ndufs3 (NADH dehydrogenase [ubiquinone] iron-sulfur protein 3, mitochondrial), Danio rerio [Q566S4]

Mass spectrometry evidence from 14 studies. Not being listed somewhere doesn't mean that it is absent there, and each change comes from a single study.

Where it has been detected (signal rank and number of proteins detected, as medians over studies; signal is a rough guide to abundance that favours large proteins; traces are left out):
- ventricle | no. 170 of 5000 (1 study)
- atrium | no. 230 of 5300 (1 study)
- heart | no. 210 of 1200 (1 study)
- larva | no. 690 of 6000 (1 study)
- larval trunk | no. 700 of 5700 (1 study)
- endothelial cells | no. 430 of 2000 (1 study)
- heart atrium | no. 290 of 830 (1 study)
- heart ventricle | no. 220 of 440 (1 study)
- liver | no. 820 of 5200 (1 study)
- eye | no. 670 of 2700 (1 study)
- sperm | no. 930 of 4700 (1 study)
- gastrointestinal tract | no. 580 of 1700 (1 study)
- embryo | no. 590 of 1500 (1 study)
- PAC2 cells | no. 1500 of 6400 (1 study)

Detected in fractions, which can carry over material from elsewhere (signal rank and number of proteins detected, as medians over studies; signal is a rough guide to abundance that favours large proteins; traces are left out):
- skeletal muscle, mitochondria | no. 220 of 1100 (1 study)

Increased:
- day 14 (stationary phase) vs day 8 (exponential phase) [zebrafish PAC2 embryonic cell line cultured cells]: 1.5-fold (n=4)